**28 kDa heat- and acid-stable phosphoprotein (PDAP1) in Homo sapiens (entries 1 to 264 of 1056)**

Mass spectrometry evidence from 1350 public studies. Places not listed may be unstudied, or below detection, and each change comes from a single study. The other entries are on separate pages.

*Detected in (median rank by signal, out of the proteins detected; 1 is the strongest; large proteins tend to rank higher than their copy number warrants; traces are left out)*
* chorionic villus  #47 of 680 (1 study)
* double-positive cells  #180 of 5800 (1 study)
* neurons  #200 of 5800 (1 study)
* telencephalic organoids  #210 of 5900 (1 study)
* imBMEP-A cells  #230 of 3500 (1 study)
* hematopoietic stem cells  #250 of 3500 (1 study)
* SW480 and SW620 cells  #270 of 3700 (1 study)
* hESC-derived organoids  #380 of 7200 (1 study)
* colon cancer cells  #360 of 6100 (1 study)
* Flp-In T-REx 293 cells  #430 of 8300 (1 study)
* SK-N-SH cells (Homo sapiens with Severe acute respiratory syndrome coronavirus 2)  #320 of 4600 (1 study)
* seminal vesicle  #210 of 1800 (1 study)
* differentiated neural progenitor cells  #390 of 5900 (1 study)
* HEK293A cells  #340 of 4400 (1 study)
* EBC-1 cells  #360 of 5000 (2 studies, 240 to 490)
* pancreatic stroma  #380 of 5300 (1 study)
* MFM223 and MDA-MB-231 cells  #430 of 6900 (1 study)
* mammary epithelial and breast cancer cell lines  #340 of 4300 (1 study)
* inner foreskin  #130 of 580 (1 study)
* PANC-1 and stellate cell co-culture  #250 of 2200 (1 study)
* HLE-B3 cells  #360 of 4600 (1 study)
* MOLT-4 cells  #430 of 5600 (2 studies, 420 to 440)
* DAOY cells  #440 of 5900 (2 studies, 430 to 460)
* stem cell-derived islets  #400 of 4700 (1 study)
* outer foreskin  #140 of 600 (1 study)
* KM12C cells  #480 of 6800 (1 study)
* LNCaP AI cells  #490 of 6700 (1 study)
* A375R cells  #470 of 5600 (1 study)
* KM12SM cells  #520 of 6700 (1 study)
* lymphoma cell lines  #610 of 9100 (1 study)
* SH-SY5Y cells  #540 of 7100 (16 studies, middle half 330 to 640)
* OCI-AML3 cells  #420 of 4300 (3 studies, 390 to 660)
* iPSC-derived cardiomyocyte differentiation culture  #420 of 4400 (1 study)
* NT2 cells  #510 of 6100 (2 studies, 160 to 860)
* H441 cells  #570 of 7600 (3 studies, 550 to 590)
* SK-MEL-147 cells  #590 of 8000 (1 study)
* prostate cancer organoids  #560 of 7100 (1 study)
* iPSC-derived midbrain dopaminergic neurons  #550 of 6800 (2 studies, 360 to 740)
* SW480 cells  #540 of 6500 (9 studies, middle half 260 to 940)
* HEK293 Flp-In cells  #620 of 8400 (1 study)
* HK-2 cells (Homo sapiens with Severe acute respiratory syndrome coronavirus 2)  #450 of 4300 (1 study)
* U1 cells (Homo sapiens with Human immunodeficiency virus 1)  #550 of 6400 (1 study)
* KM12L4a cells  #520 of 5600 (1 study)
* iPSC-derived dopaminergic neurons  #650 of 8800 (1 study)
* melanoma tumor  #370 of 2700 (1 study)
* iPSC-derived neuronal cells  #620 of 7600 (1 study)
* HMy2.C1R cells  #630 of 7700 (1 study)
* Flp-In 293 cells  #630 of 7700 (1 study)
* KM12 cells  #530 of 5500 (2 studies, 400 to 670)
* HFFF2 cells  #590 of 6700 (1 study)
* 1BR3-hTERT cells  #620 of 7400 (1 study)
* HGEK-16 gingival keratinocytes (Homo sapiens with Aggregatibacter aphrophilus)  #420 of 3300 (1 study)
* BeWo b30 cells  #470 of 4000 (1 study)
* SK-N-BE(2)-C cells  #510 of 4700 (1 study)
* HT-1080 cells  #520 of 5000 (5 studies, 410 to 1500)
* tumor  #590 of 6200 (1 study)
* intestine  #350 of 2200 (1 study)
* K562 cells  #590 of 6000 (22 studies, middle half 440 to 1000)
* OVCAR-3 cells  #660 of 7300 (3 studies, 380 to 1700)
* pericytes (Homo sapiens with Severe acute respiratory syndrome coronavirus 2)  #620 of 6500 (1 study)
* cholangiocytes  #670 of 7500 (1 study)
* RPMI-8226 cells  #620 of 6200 (2 studies, 490 to 750)
* HGEK-16 gingival keratinocytes (Homo sapiens with Aggregatibacter aphrophilus with Aggregatibacter actinomycetemcomitans)  #460 of 3300 (1 study)
* BEAS-2B cells  #400 of 2500 (3 studies, 300 to 1900)
* HCT-15 cells  #620 of 5900 (2 studies, 210 to 1000)
* mobilized peripheral blood CD34+ cells  #740 of 8300 (1 study)
* NCI-H1568 cells  #700 of 7200 (1 study)
* uterine fluid  #410 of 2400 (1 study)
* SEM cells  #740 of 8100 (1 study)
* pancreatic neuroendocrine neoplasm  #690 of 7000 (1 study)
* neural stem cells  #760 of 8400 (2 studies, 630 to 890)
* mesangial cells  #690 of 6800 (1 study)
* SNU-C5 cells  #740 of 8000 (1 study)
* LN-18 cells  #400 of 2300 (1 study)
* HK-2 cells  #570 of 4600 (2 studies, 560 to 570)
* SNU-C5 cells (Homo sapiens with Escherichia coli)  #800 of 9100 (1 study)
* metastatic pancreatic ductal adenocarcinoma tumor  #700 of 7000 (1 study)
* MD55A3 cells  #740 of 7700 (1 study)
* iPSC-derived astrocytes (Homo sapiens with JC polyomavirus)  #740 of 7600 (1 study)
* SK-BR-3 cells  #630 of 5600 (3 studies, 140 to 1000)
* KMS-34 cells  #580 of 4700 (1 study)
* A549 cells (Homo sapiens with Simian adenovirus Y25 with Severe acute respiratory syndrome coronavirus 2)  #680 of 6400 (1 study)
* HT-29 cells  #720 of 7100 (6 studies, 440 to 1100)
* GP2d cells  #680 of 6200 (1 study)
* Ishikawa cells  #630 of 5400 (2 studies, 410 to 850)
* GSC456 glioblastoma stem cells  #720 of 7000 (1 study)
* MEL202 R625G-DEG cells  #770 of 7900 (1 study)
* OE33 cells  #580 of 4600 (2 studies, 430 to 740)
* T24 cells  #660 of 5700 (3 studies, 200 to 2600)
* BLM cells  #770 of 7700 (1 study)
* iPSC-derived neural cells  #800 of 8300 (1 study)
* skin organoid epidermis  #740 of 7100 (1 study)
* HGEK-16 gingival keratinocytes (Homo sapiens with Aggregatibacter actinomycetemcomitans)  #510 of 3300 (1 study)
* SiHa cells (Homo sapiens with Human papillomavirus type 16)  #560 of 3900 (1 study)
* HMEC-1 cells  #520 of 3300 (1 study)
* HAP1 cells  #750 of 7100 (11 studies, middle half 680 to 1200)
* HGEK-16 gingival keratinocytes  #500 of 3100 (1 study)
* U251 cells  #660 of 5400 (3 studies, 570 to 1200)
* VCaP cells  #720 of 6300 (2 studies, 600 to 830)
* microglia  #770 of 7200 (1 study)
* TIG-3 cells  #750 of 6700 (1 study)
* SW620 cells  #740 of 6500 (5 studies, 310 to 1300)
* colon organoids  #640 of 4800 (2 studies, 570 to 700)
* leukemic stem/progenitor cells  #810 of 7800 (1 study)
* pluripotent stem cells  #690 of 5600 (1 study)
* luminal progenitor cells  #710 of 5800 (1 study)
* colon goblet cells  #770 of 6800 (1 study)
* SNU-387 cells  #750 of 6300 (2 studies, 270 to 1200)
* Panc-1 cells  #700 of 5600 (8 studies, middle half 650 to 800)
* spleen  #540 of 3200 (1 study)
* ABC-1 cells  #550 of 3300 (1 study)
* A375 cells  #720 of 5600 (16 studies, middle half 510 to 1000)
* neural progenitor cells  #730 of 5700 (5 studies, 190 to 1100)
* NT2-D1 cells  #670 of 4800 (1 study)
* Huh7 cells (Homo sapiens with SARS coronavirus)  #780 of 6500 (1 study)
* dermal microvascular endothelial cells  #790 of 6700 (2 studies, 500 to 1100)
* WM239A cells  #820 of 7200 (1 study)
* LX-2 cells  #830 of 7300 (2 studies, 700 to 950)
* MOLM-13 cells  #740 of 5800 (3 studies, 580 to 1000)
* pericytes (Homo sapiens with Human immunodeficiency virus 1 with Severe acute respiratory syndrome coronavirus 2)  #780 of 6500 (1 study)
* type 1 skeletal muscle fibers  #420 of 1900 (1 study)
* T-REx-293 cells  #820 of 7100 (2 studies, 730 to 920)
* U937 cells  #720 of 5400 (6 studies, 390 to 1200)
* EA.hy926 cells  #870 of 7900 (2 studies, 610 to 1100)
* peripheral blood mononuclear cells  #760 of 5900 (5 studies, 560 to 1700)
* SK-MEL-2 cells  #800 of 6600 (1 study)
* MCF-7 cells  #640 of 4200 (35 studies, middle half 460 to 830)
* Kasumi-1 cells  #660 of 4500 (3 studies, 570 to 1500)
* Hs 578T cells  #750 of 5600 (2 studies, 610 to 880)
* 1321N1 cells  #1000 of 11000 (1 study)
* HCC1937 cells  #640 of 4100 (1 study)
* bone marrow stromal stem cells  #610 of 3700 (1 study)
* BE(2)-C cells  #740 of 5400 (2 studies, 600 to 880)
* OV81.2 cells  #860 of 7200 (1 study)
* OVSAHO cells  #710 of 5000 (1 study)
* H1299 cells  #870 of 7300 (3 studies, 530 to 1200)
* MV4-11 cells  #810 of 6300 (6 studies, 400 to 1900)
* dermal fibroblasts  #740 of 5300 (10 studies, middle half 620 to 950)
* reticulocytes  #350 of 1200 (1 study)
* HUVEC  #790 of 6000 (7 studies, 610 to 1600)
* neuroepithelial stem cells  #580 of 3200 (1 study)
* HFFF2 cells (Homo sapiens with Human betaherpesvirus 5)  #840 of 6800 (1 study)
* BT-474 cells  #780 of 5800 (4 studies, 460 to 1100)
* SK-N-BE(2) cells  #830 of 6600 (2 studies, 400 to 1300)
* AC16 cells (Homo sapiens with Severe acute respiratory syndrome coronavirus 2)  #680 of 4400 (1 study)
* LS174T cells  #710 of 4700 (2 studies, 320 to 1100)
* T cells  #630 of 3700 (7 studies, 530 to 1600)
* HFE145 cells  #510 of 2400 (1 study)
* RKO cells  #760 of 5200 (9 studies, middle half 640 to 800)
* iPSC-derived neurons  #860 of 6800 (6 studies, 320 to 1700)
* differentiated SH-SY5Y cells  #380 of 1300 (1 study)
* KURAMOCHI cells  #750 of 5100 (1 study)
* synovial fibroblasts  #670 of 4100 (2 studies, 230 to 1100)
* blood serum  #380 of 1300 (1 study)
* PL-21 cells  #800 of 5700 (1 study)
* exocrine pancreas  #810 of 5800 (2 studies, 400 to 1200)
* MIA PaCa-2 cells  #770 of 5200 (12 studies, middle half 640 to 940)
* melanoma  #920 of 7300 (3 studies, 570 to 2600)
* H1975 cells  #590 of 3000 (1 study)
* MM.1S cells  #810 of 5600 (8 studies, middle half 550 to 1200)
* Huh7 cells  #920 of 7400 (9 studies, middle half 630 to 1400)
* SUM159PT cells  #800 of 5600 (6 studies, 400 to 960)
* epidermis of skin equivalent  #650 of 3700 (1 study)
* MCF7-TR cells  #380 of 1300 (1 study)
* Merkel cell carcinoma xenograft tumor (Homo sapiens with Mus musculus)  #1100 of 11000 (1 study)
* hTERT RPE-1 cells  #910 of 7100 (3 studies, 730 to 2000)
* RC-K8 cells  #960 of 7800 (1 study)
* HFE cells  #440 of 1700 (1 study)
* HD-MB03 cells  #720 of 4300 (2 studies)
* A1847 cells  #730 of 4400 (1 study)
* A549 cells  #860 of 6100 (32 studies, middle half 660 to 1200)
* SGBS preadipocytes  #560 of 2600 (1 study)
* lung adenocarcinoma cells  #830 of 5600 (3 studies, 740 to 2200)
* cortex-derived Silk-Ovarioids  #270 of 580 (1 study)
* A549 cells (Homo sapiens with Severe acute respiratory syndrome coronavirus 2)  #710 of 4100 (4 studies, 460 to 1400)
* MCF7 and T47D cells  #960 of 7400 (1 study)
* A2780 cells  #870 of 6100 (4 studies, 270 to 1100)
* glioblastoma cells  #790 of 5000 (6 studies, 600 to 1000)
* 22Rv1 cells  #790 of 5100 (9 studies, middle half 720 to 1100)
* RD cells  #980 of 7700 (2 studies, 450 to 1500)
* NIH:OVCAR-3 cells  #780 of 4900 (1 study)
* LGG275 astrocytoma cells  #820 of 5300 (1 study)
* NCI-H1975 cells  #840 of 5500 (2 studies, 670 to 1000)
* bone marrow mesenchymal stromal cells  #790 of 4800 (2 studies, 660 to 920)
* mesenchymal stem cells  #900 of 6300 (3 studies, 880 to 1200)
* Ramos cells  #760 of 4500 (5 studies, 600 to 1000)
* cultured cancer cells  #1000 of 8300 (1 study)
* MDA-MB-436 cells  #460 of 1600 (1 study)
* bone marrow mesenchymal progenitor cells  #670 of 3500 (1 study)
* QBI-293 cells  #960 of 7000 (1 study)
* gastric cancer cell lines  #1000 of 7500 (1 study)
* PSN1 cells  #1100 of 8900 (1 study)
* colorectal adenoma  #830 of 5200 (2 studies, 690 to 970)
* T47D cells  #800 of 4800 (7 studies, 400 to 1000)
* oral squamous cell carcinoma  #790 of 4600 (1 study)
* iPSC-derived midbrain progenitor cells  #950 of 6700 (1 study)
* Huh7 xenograft tumor (Homo sapiens with Mus musculus)  #780 of 4400 (1 study)
* trophectoderm-like cells  #1100 of 8600 (1 study)
* NB1 cells  #1100 of 8300 (2 studies, 550 to 1600)
* LS180 cells  #1200 of 11000 (1 study)
* AC16 cells  #950 of 6500 (2 studies)
* T-ALL cells  #1000 of 7500 (1 study)
* CD34+ hematopoietic stem/progenitor cells  #990 of 7000 (1 study)
* CHME3 cells  #730 of 3800 (1 study)
* ovarian clear cell carcinoma cells  #930 of 6100 (1 study)
* glioblastoma primary cells  #670 of 3200 (1 study)
* SD-1 cells  #900 of 5700 (1 study)
* JHOC-5 cells  #990 of 6900 (2 studies, 940 to 1000)
* U-87 MG cells  #1000 of 7400 (3 studies, 560 to 1400)
* intermediate monocytes  #770 of 4100 (1 study)
* H9 embryonic stem cells  #810 of 4600 (1 study)
* PC-3 cells  #960 of 6400 (9 studies, middle half 810 to 1600)
* type 2 skeletal muscle fibers  #530 of 1900 (1 study)
* PNT1A cells  #880 of 5300 (1 study)
* COR-L24 cells  #1100 of 8500 (1 study)
* CD4+CCR6+ T cells  #860 of 5000 (1 study)
* T2 cells  #840 of 4700 (1 study)
* SeAx cells  #720 of 3500 (1 study)
* ovarian tumor  #1000 of 7300 (3 studies, 800 to 2100)
* A431 cells  #960 of 6200 (4 studies, 570 to 1900)
* brain organoids (Homo sapiens with Oropouche virus)  #890 of 5200 (1 study)
* 143B cells  #820 of 4500 (1 study)
* dorsolateral prefrontal cortex  #660 of 2800 (1 study)
* aortic smooth muscle cells  #890 of 5300 (1 study)
* patient-derived glioblastoma cells  #790 of 4100 (1 study)
* BT-20 cells  #960 of 6000 (2 studies, 770 to 1100)
* Huh7 cells (Homo sapiens with MERS coronavirus)  #1000 of 6900 (1 study)
* H460 cells  #860 of 4800 (2 studies, 660 to 1000)
* fibroblasts (Homo sapiens with human cytomegalovirus)  #1000 of 6600 (1 study)
* MKN45 cells  #610 of 2400 (1 study)
* intrahepatic cholangiocarcinoma cell lines  #640 of 2700 (1 study)
* SIG-M5 cells  #950 of 5800 (1 study)
* HEK293T cells (Homo sapiens with Severe acute respiratory syndrome coronavirus 2)  #910 of 5200 (1 study)
* SQ20B cells  #710 of 3200 (1 study)
* HEK293 cells  #950 of 5700 (50 studies, middle half 790 to 1200)
* ES-2 cells  #870 of 4800 (1 study)
* bone marrow reticulocytes  #520 of 1700 (1 study)
* HCT116 cells  #900 of 5100 (34 studies, middle half 620 to 1100)
* breast tumor  #760 of 3700 (8 studies, middle half 550 to 1100)
* differentiated neurons  #720 of 3200 (1 study)
* olfactory neuroepithelial cells  #690 of 2900 (1 study)
* bronchoalveolar lavage fluid  #560 of 2000 (1 study)
* NCM460 cells  #470 of 1300 (1 study)
* endothelial colony forming cells  #1200 of 8300 (1 study)
* MRC-5 cells  #870 of 4700 (2 studies, 500 to 1200)
* U2OS cells  #980 of 5900 (16 studies, middle half 740 to 1500)
* MKN cells  #600 of 2200 (1 study)
* prostate cancer cells  #860 of 4500 (4 studies, 480 to 3800)
* myotubes  #640 of 2500 (3 studies, 560 to 1500)
* liver metastasis  #1100 of 7000 (1 study)
* kidney organoids  #800 of 3800 (2 studies, 440 to 1200)
* skeletal muscle fibers  #600 of 2200 (5 studies, 300 to 1200)
* AMO-1 cells  #810 of 3900 (2 studies, 720 to 900)
* adipose-derived stem cells  #720 of 3100 (1 study)
* OVCAR-8 cells  #1000 of 6000 (3 studies, 660 to 1300)
* H1792 cells  #700 of 2900 (1 study)
* SK-N-SH cells (Homo sapiens with West Nile virus)  #740 of 3200 (1 study)
* medulla-derived Silk-Ovarioids  #310 of 580 (1 study)
* umbilical vein endothelial cells  #840 of 4100 (6 studies, 490 to 1800)
* PLB-985 cells  #1000 of 5900 (1 study)
* HUVEC-CS cells  #1000 of 5900 (1 study)
* cartilage chondrocytes  #730 of 3100 (1 study)
* glioblastoma tumor  #730 of 3100 (1 study)
* cultured breast cell line  #1100 of 6900 (1 study)